**BT_0923, Putative periplasmic protein, Bacteroides thetaiotaomicron**

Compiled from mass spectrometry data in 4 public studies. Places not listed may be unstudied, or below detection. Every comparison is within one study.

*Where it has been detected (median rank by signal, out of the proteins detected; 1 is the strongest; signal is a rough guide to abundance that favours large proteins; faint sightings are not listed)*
• cultured cells — rank 680 of 2000 (2 studies, 610 to 740)
• cultured cells (Bacteroides thetaiotaomicron with Agathobacter rectalis) — rank 1400 of 2000 (1 study)

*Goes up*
• outer membrane vesicles from cultures of Bacteroides thetaiotaomicron VPI-5482; glucose-6-phosphate dehydrogenase (BT1221) deletion vs wild type: 1.6× (n=5)

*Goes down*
• Bacteroides thetaiotaomicron VPI-5482 cultures in minimal medium; egg-white protein vs glucose as sole carbon source: 3.9× (n=3)
• Bacteroides thetaiotaomicron VPI-5482 cultures in minimal medium; soy protein vs glucose as sole carbon source: quantified only in Glucose (n=3)
• Bacteroides thetaiotaomicron VPI-5482 cultures in minimal medium; yeast protein vs glucose as sole carbon source: quantified only in Glucose (n=3)
• whole cells of Bacteroides thetaiotaomicron VPI-5482; BT1221 (G6PDH) deletion vs wild type: 2.1× (n=6)
• whole cells of Bacteroides thetaiotaomicron VPI-5482; rokA (glucokinase) deletion vs wild type: 2× (n=5)
• whole cells of Bacteroides thetaiotaomicron VPI-5482; ppGpp0 in rokA deletion vs rokA deletion alone: 2× (n=5)
• whole cells of Bacteroides thetaiotaomicron VPI-5482; rokA deletion in ppGpp0 background vs ppGpp0 alone: 3.4× (n=6)